spt6 Transcription elongation factor spt6, Schizosaccharomyces pombe

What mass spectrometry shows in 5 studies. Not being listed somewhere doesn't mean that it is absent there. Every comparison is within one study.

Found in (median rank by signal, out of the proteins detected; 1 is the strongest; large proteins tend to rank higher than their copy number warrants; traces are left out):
* cultured cells	rank 700 of 2400 (4 studies, 580 to 870)

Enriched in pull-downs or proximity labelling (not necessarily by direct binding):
* GFP-CENP-A (Cnp1) pull-down vs untagged control, in anti-GFP pull-downs of MNase-solubilized chromatin from fission yeast cells: 600x (n=4)
* Hap2-GFP pull-down vs untagged control, in anti-GFP pull-downs from fission yeast cells: 53x (n=3)
* Ino80-3HA pull-down vs untagged control, in anti-HA pull-downs from fission yeast cells: quantified only in Ino80-HA bait (n=3)